**Macaca fascicularis CAMKV CaM kinase like vesicle associated**

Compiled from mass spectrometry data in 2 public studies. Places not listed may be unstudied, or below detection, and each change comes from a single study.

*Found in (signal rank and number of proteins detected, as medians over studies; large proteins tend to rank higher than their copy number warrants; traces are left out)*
* cerebral cortex — #270 of 5300 (1 study)
* spinal cord — #1400 of 5200 (1 study)

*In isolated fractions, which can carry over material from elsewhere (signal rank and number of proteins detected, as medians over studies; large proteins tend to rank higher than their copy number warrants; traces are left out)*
* cerebral cortex, synaptosomes — #420 of 7900 (1 study)